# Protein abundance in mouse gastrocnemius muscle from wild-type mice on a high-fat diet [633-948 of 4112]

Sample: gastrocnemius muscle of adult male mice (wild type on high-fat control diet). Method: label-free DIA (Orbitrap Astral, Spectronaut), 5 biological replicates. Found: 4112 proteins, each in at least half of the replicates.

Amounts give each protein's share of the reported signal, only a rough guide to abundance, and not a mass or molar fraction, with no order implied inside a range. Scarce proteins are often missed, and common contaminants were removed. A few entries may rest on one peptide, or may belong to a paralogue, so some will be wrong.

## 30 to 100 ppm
Gene,Protein
4930438A08Rik,Amine oxidase
Acad12,"Acyl-Coenzyme A dehydrogenase family, member 12"
Acad9,"Complex I assembly factor ACAD9, mitochondrial"
Adh1,Alcohol dehydrogenase 1
Afg2a,ATPase family gene 2 protein homolog A
Aimp1,Aminoacyl tRNA synthase complex-interacting multifunctional protein 1
Ak2,"Adenylate kinase 2, mitochondrial"
Ak3,"GTP:AMP phosphotransferase AK3, mitochondrial"
Akr1b10,"Aldo-keto reductase family 1, member B10"
Alpl,"Alkaline phosphatase, tissue-nonspecific isozyme"
Anp32a,Acidic leucine-rich nuclear phosphoprotein 32 family member A
Apeh,Acylamino-acid-releasing enzyme
Apoc1,Apolipoprotein C-I
Apoe,Apolipoprotein E
Apoh,Beta-2-glycoprotein 1
Apool,MICOS complex subunit Mic27
Aqp1,Aquaporin-1
Arcn1,Coatomer subunit delta
Arf5,ADP-ribosylation factor 5
Arl6ip5,PRA1 family protein 3
Arpp19,cAMP-regulated phosphoprotein 19
Art3,Ecto-ADP-ribosyltransferase 3
Asrgl1,Isoaspartyl peptidase/L-asparaginase
Atp1a1,Sodium/potassium-transporting ATPase subunit alpha-1
Atp1b2,Sodium/potassium-transporting ATPase subunit beta-2
Aurkc,Aurora kinase C
Bcap31,B-cell receptor-associated protein 31
Bcat2,"Branched-chain-amino-acid aminotransferase, mitochondrial"
Bcl2l13,Bcl-2-like protein 13
Bdh1,"D-beta-hydroxybutyrate dehydrogenase, mitochondrial"
Blmh,Bleomycin hydrolase
Bod1l,Biorientation of chromosomes in cell division protein 1-like 1
Bphl,Serine hydrolase BPHL
Bst2,Bone marrow stromal antigen 2
Bzw2,eIF5-mimic protein 1
Ca1,Carbonic anhydrase 1
Cacng1,Voltage-dependent calcium channel gamma-1 subunit
Calu,Calumenin
Camk2g,Calcium/calmodulin-dependent protein kinase type II subunit gamma
Canx,Calnexin
Cap2,Adenylyl cyclase-associated protein 2
Capn3,Calpain-3
Cast,Calpastatin
Cat,Catalase
Cavin2,Caveolae-associated protein 2
Cbr1,Carbonyl reductase [NADPH] 1
Cct2,T-complex protein 1 subunit beta
Cct3,T-complex protein 1 subunit gamma
Cct4,T-complex protein 1 subunit delta
Cct6a,T-complex protein 1 subunit zeta
Cdc42,Cell division control protein 42 homolog
Cdv3,Protein CDV3
Ces1d,Carboxylesterase 1D
Ckb,Creatine kinase B-type
Cltc,Clathrin heavy chain 1
Clybl,"Citramalyl-CoA lyase, mitochondrial"
Cmpk1,UMP-CMP kinase
Cndp2,Cytosolic non-specific dipeptidase
Cnih4,Protein cornichon homolog 4
Cnrip1,CB1 cannabinoid receptor-interacting protein 1
Col12a1,Collagen alpha-1(XII) chain
Col5a1,Collagen alpha-1(V) chain
Col5a2,Collagen alpha-2(V) chain
Col5a3,Collagen type V alpha 3 chain
Cops4,COP9 signalosome complex subunit 4
Coq5,"2-methoxy-6-polyprenyl-1,4-benzoquinol methylase, mitochondrial"
Coq6,"Ubiquinone biosynthesis monooxygenase COQ6, mitochondrial"
Coq7,"NADPH-dependent 3-demethoxyubiquinone 3-hydroxylase, mitochondrial"
Crot,Peroxisomal carnitine O-octanoyltransferase
Cuta,Protein CutA
Cyb5r1,NADH-cytochrome b5 reductase 1
Cyb5r3,NADH-cytochrome b5 reductase 3
Dag1,Dystroglycan 1
Dars1,"Aspartate--tRNA ligase, cytoplasmic"
Dbp/Hlf,D site-binding protein
Dbt,"Lipoamide acyltransferase component of branched-chain alpha-keto acid dehydrogenase complex, mitochondrial"
Ddb1,DNA damage-binding protein 1
Ddx3x,ATP-dependent RNA helicase DDX3X
Dhrs4,Dehydrogenase/reductase SDR family member 4
Dnaja3,"DnaJ homolog subfamily A member 3, mitochondrial"
Dnpep,Aspartyl aminopeptidase
Dpt,Dermatopontin
Dtna,Dystrobrevin alpha
Dusp23,Dual specificity protein phosphatase 23
Dync1h1,Cytoplasmic dynein 1 heavy chain 1
Dysf,Dysferlin
Eci2,Enoyl-CoA delta isomerase 2
Ecpas,Proteasome adapter and scaffold protein ECM29
Eef1a1,Elongation factor 1-alpha 1
Ehd1,EH domain-containing protein 1
Eif1,Eukaryotic translation initiation factor 1
Eif2s1,Eukaryotic translation initiation factor 2 subunit 1
Eif4b,Eukaryotic translation initiation factor 4B
Eif4g1,Eukaryotic translation initiation factor 4 gamma 1
Emc8,ER membrane protein complex subunit 8
Emc9,ER membrane protein complex subunit 9
Eml1,Echinoderm microtubule-associated protein-like 1
Endog,"Endonuclease G, mitochondrial"
Ensa,Alpha-endosulfine
Ephx2,Bifunctional epoxide hydrolase 2
Ethe1,"Persulfide dioxygenase ETHE1, mitochondrial"
Fam162a,Protein FAM162A
Fech,"Ferrochelatase, mitochondrial"
Fgb,Fibrinogen beta chain
Fgg,Fibrinogen gamma chain
Fxr1,RNA-binding protein FXR1
G3bp2,Ras GTPase-activating protein-binding protein 2
Gart,Trifunctional purine biosynthetic protein adenosine-3
Gbe1,"1,4-alpha-glucan-branching enzyme"
Gdi1,Rab GDP dissociation inhibitor alpha
Glud1,"Glutamate dehydrogenase 1, mitochondrial"
Gnb2,Guanine nucleotide-binding protein G(I)/G(S)/G(T) subunit beta-2
Gpd1l,Glycerol-3-phosphate dehydrogenase 1-like protein
Gpx3,Glutathione peroxidase 3
Gpx4,Phospholipid hydroperoxide glutathione peroxidase GPX4
Grb2,Growth factor receptor-bound protein 2
Gsta4,Glutathione S-transferase A4
Hacd1,Very-long-chain (3R)-3-hydroxyacyl-CoA dehydratase 1
Hagh,"Hydroxyacylglutathione hydrolase, mitochondrial"
Hdhd2,Haloacid dehalogenase-like hydrolase domain-containing protein 2
Helq,Helicase POLQ-like
Hnrnpa3,Heterogeneous nuclear ribonucleoprotein A3
Hnrnph1,Heterogeneous nuclear ribonucleoprotein H
Hnrnpu,Heterogeneous nuclear ribonucleoprotein U
Hrc,Histidine rich calcium binding protein
Hsd17b8,(3R)-3-hydroxyacyl-CoA dehydrogenase
Hsp90b1,Endoplasmin
Hspa1b/Hspa1a,Heat shock 70 kDa protein 1B
Hspa4,Heat shock 70 kDa protein 4
Hspb3,Heat shock protein beta-3
Ighg2c,Immunoglobulin heavy constant gamma 2C
Igkc,Immunoglobulin kappa constant
Impa1,Inositol monophosphatase 1
Kera,Keratocan
Kgd4,Alpha-ketoglutarate dehydrogenase component 4
Klhl31,Kelch-like protein 31
Kpnb1,Importin subunit beta-1
L2hgdh,"L-2-hydroxyglutarate dehydrogenase, mitochondrial"
Lap3,Cytosol aminopeptidase
Letm1,Mitochondrial proton/calcium exchanger protein
Lman2,Vesicular integral-membrane protein VIP36
Lrpprc,"Leucine-rich PPR motif-containing protein, mitochondrial"
Lrrc20,Leucine-rich repeat-containing protein 20
Lta4h,Leukotriene A-4 hydrolase
Maob,Amine oxidase [flavin-containing] B
Map2k1,Dual specificity mitogen-activated protein kinase kinase 1
Map2k2,Dual specificity mitogen-activated protein kinase kinase 2
Map2k6,Dual specificity mitogen-activated protein kinase kinase 6
Mapk8,Mitogen-activated protein kinase 8
Mavs,Mitochondrial antiviral-signaling protein
Mcpt4,Mast cell protease 4
Mdp1,Magnesium-dependent phosphatase 1
Mfap5,Microfibrillar-associated protein 5
Micos13,MICOS complex subunit MIC13
Mmab,Corrinoid adenosyltransferase MMAB
Mpst,3-mercaptopyruvate sulfurtransferase
Mrpl12,Large ribosomal subunit protein bL12m
Msn,Moesin
mt-Co3,Cytochrome c oxidase subunit 3
Mthfd1,"C-1-tetrahydrofolate synthase, cytoplasmic"
Mtnd1,NADH-ubiquinone oxidoreductase chain 1
Mtnd4,NADH-ubiquinone oxidoreductase chain 4
Mug1,Murinoglobulin-1
Myh11,Myosin-11
Myh14,Myosin-14
Myh7b,Myosin-7B
Myl12b,Myosin regulatory light chain 12B
Myom3,Myomesin-3
Mypn,Myopalladin
N4bp1,NEDD4-binding protein 1
Ndufa11,NADH dehydrogenase [ubiquinone] 1 alpha subcomplex subunit 11
Nefm,Neurofilament medium polypeptide
Nit2,Omega-amidase NIT2
Nme1,Nucleoside diphosphate kinase A
Nmt1,Glycylpeptide N-tetradecanoyltransferase 1
Nqo1,NAD(P)H dehydrogenase [quinone] 1
Nt5c3a,Cytosolic 5'-nucleotidase 3A
Nxn,Nucleoredoxin
Oat,"Ornithine aminotransferase, mitochondrial"
Otub1,Ubiquitin thioesterase OTUB1
Pafah1b1,Platelet-activating factor acetylhydrolase IB subunit beta
Paics,Bifunctional phosphoribosylaminoimidazole carboxylase/phosphoribosylaminoimidazole succinocarboxamide synthetase
Parp14,Protein mono-ADP-ribosyltransferase PARP14
Pc,"Pyruvate carboxylase, mitochondrial"
Pdcd5,Programmed cell death protein 5
Pdia6,Protein disulfide-isomerase A6
Pdp1,"[Pyruvate dehydrogenase [acetyl-transferring]]-phosphatase 1, mitochondrial"
Pdpr,"Pyruvate dehydrogenase phosphatase regulatory subunit, mitochondrial"
Pfkfb1,"6-phosphofructo-2-kinase/fructose-2,6-bisphosphatase 1"
Pgam1,Phosphoglycerate mutase 1
Pgd,"6-phosphogluconate dehydrogenase, decarboxylating"
Pgls,6-phosphogluconolactonase
Pik3r1,Phosphatidylinositol 3-kinase regulatory subunit alpha
Pitpna,Phosphatidylinositol transfer protein alpha isoform
Pitpnb,Phosphatidylinositol transfer protein beta isoform
Plcd4,"1-phosphatidylinositol 4,5-bisphosphate phosphodiesterase delta-4"
Plin4,Perilipin-4
Popdc2,Popeye domain-containing protein 2
Ppa1,Inorganic pyrophosphatase
Ppib,Peptidyl-prolyl cis-trans isomerase B
Ppm1b,Protein phosphatase 1B
Ppp1r7,Protein phosphatase 1 regulatory subunit 7
Ppp2r2a,Serine/threonine-protein phosphatase 2A 55 kDa regulatory subunit B alpha isoform
Ppp3ca,Protein phosphatase 3 catalytic subunit alpha
Ppp3cb,Serine/threonine-protein phosphatase 2B catalytic subunit beta isoform
Ppp3r1,Calcineurin subunit B type 1
Pptc7,Protein phosphatase PTC7 homolog
Prep,Prolyl endopeptidase
Prkar1a,cAMP-dependent protein kinase type I-alpha regulatory subunit
Prps1l1,ribose-phosphate diphosphokinase
Prxl2b,Prostamide/prostaglandin F synthase
Psma2,Proteasome subunit alpha type-2
Psma3,Proteasome subunit alpha type-3
Psma4,Proteasome subunit alpha type-4
Psma5,Proteasome subunit alpha type-5
Psmb1,Proteasome subunit beta type-1
Psmb2,Proteasome subunit beta type-2
Psmb4,Proteasome subunit beta type-4
Psmb6,Proteasome subunit beta type-6
Psmc2,26S proteasome regulatory subunit 7
Psmc4,26S proteasome regulatory subunit 6B
Psmc5,26S proteasome regulatory subunit 8
Psmd1,26S proteasome non-ATPase regulatory subunit 1
Psmd13,26S proteasome non-ATPase regulatory subunit 13
Psmd2,26S proteasome non-ATPase regulatory subunit 2
Psmd3,26S proteasome non-ATPase regulatory subunit 3
Psmd6,26S proteasome non-ATPase regulatory subunit 6
Ptges3,Prostaglandin E synthase 3
Ptgr2,Prostaglandin reductase 2
Ptpa,Serine/threonine-protein phosphatase 2A activator
Rab11a,Ras-related protein Rab-11A
Rab18,Ras-related protein Rab-18
Rab2a,Ras-related protein Rab-2A
Rab7a,Ras-related protein Rab-7a
Rack1,Small ribosomal subunit protein RACK1
Rad23b,UV excision repair protein RAD23 homolog B
Rap1a,Ras-related protein Rap-1A
Rars1,"Arginine--tRNA ligase, cytoplasmic"
Reep5,Receptor expression-enhancing protein 5
Rpl11,Large ribosomal subunit protein uL5
Rpl13,Large ribosomal subunit protein eL13
Rpl13a,Large ribosomal subunit protein uL13
Rpl14,Large ribosomal subunit protein eL14
Rpl15,Large ribosomal subunit protein eL15
Rpl18,Large ribosomal subunit protein eL18
Rpl22,Large ribosomal subunit protein eL22
Rpl23a,Large ribosomal subunit protein uL23
Rpl26,Large ribosomal subunit protein uL24
Rpl27,Large ribosomal subunit protein eL27
Rpl28,Large ribosomal subunit protein eL28
Rpl30,Large ribosomal subunit protein eL30
Rpl31,Large ribosomal subunit protein eL31
Rpl35a,Large ribosomal subunit protein eL33
Rpl38,Large ribosomal subunit protein eL38
Rpl3l,Large ribosomal subunit protein uL3-like
Rpl6,Large ribosomal subunit protein eL6
Rpl7,Large ribosomal subunit protein uL30
Rpl8,Large ribosomal subunit protein uL2
Rpl9,Large ribosomal subunit protein uL6
Rpn1,Dolichyl-diphosphooligosaccharide--protein glycosyltransferase subunit 1
Rps12,Small ribosomal subunit protein eS12
Rps15,Small ribosomal subunit protein uS19
Rps16,Small ribosomal subunit protein uS9
Rps2,Small ribosomal subunit protein uS5
Rps21,Small ribosomal subunit protein eS21
Rps23,Small ribosomal subunit protein uS12
Rps26,Small ribosomal subunit protein eS26
Rps27l,Small ribosomal subunit protein eS27-like
Rps6,Small ribosomal subunit protein eS6
Rps7,Small ribosomal subunit protein eS7
Rps9,Small ribosomal subunit protein uS4
Rsu1,Ras suppressor protein 1
Sbk2,Serine/threonine-protein kinase SBK2
Scn4b,Sodium channel regulatory subunit beta-4
Scp2,Sterol carrier protein 2
Sdhd,"Succinate dehydrogenase [ubiquinone] cytochrome b small subunit, mitochondrial"
Sdr39u1,Epimerase family protein SDR39U1
Sec22b,Vesicle-trafficking protein SEC22b
Serbp1,SERPINE1 mRNA-binding protein 1
Sgcg,Gamma-sarcoglycan
Skp1,S-phase kinase-associated protein 1
Slc16a3,Monocarboxylate transporter 4
Slc37a4,"Solute carrier family 37 (Glucose-6-phosphate transporter), member 4"
Slc4a1,Band 3 anion transport protein
St13,Hsc70-interacting protein
Stim1,Stromal interaction molecule 1
Suclg2,"Succinate--CoA ligase [GDP-forming] subunit beta, mitochondrial"
Sun2,SUN domain-containing protein 2
Surf4,Surfeit locus protein 4
Tagln,Transgelin
Tagln2,Transgelin-2
Tapt1,Transmembrane anterior posterior transformation protein 1
Thbs4,Thrombospondin-4
Tigar,"Fructose-2,6-bisphosphatase TIGAR"
Tmed10,Transmembrane emp24 domain-containing protein 10
Tmem182,Transmembrane protein 182
Tmem65,Transmembrane protein 65
Tmpo,"Lamina-associated polypeptide 2, isoforms alpha/zeta"
Tmsb10,Thymosin beta-10
Tpm4,Tropomyosin alpha-4 chain
Tppp3,Tubulin polymerization-promoting protein family member 3
Tpr,Nucleoprotein TPR
Trim30b,Tripartite motif-containing 30B
Tubb5,Tubulin beta-5 chain
Txndc17,Thioredoxin domain-containing protein 17
Txnl1,Thioredoxin-like protein 1
Txnrd2,"Thioredoxin reductase 2, mitochondrial"
Ube2d1,Ubiquitin-conjugating enzyme E2 D1
Ube2d3/Ube2d2,Ubiquitin-conjugating enzyme E2 D3
Ube2k,Ubiquitin-conjugating enzyme E2 K
Ube2m,NEDD8-conjugating enzyme Ubc12
Uchl3,Ubiquitin carboxyl-terminal hydrolase isozyme L3
Uqcr11,Cytochrome b-c1 complex subunit 10
Yars1,"Tyrosine--tRNA ligase, cytoplasmic"
Ybx1,Y-box-binding protein 1
Ywhab,14-3-3 protein beta/alpha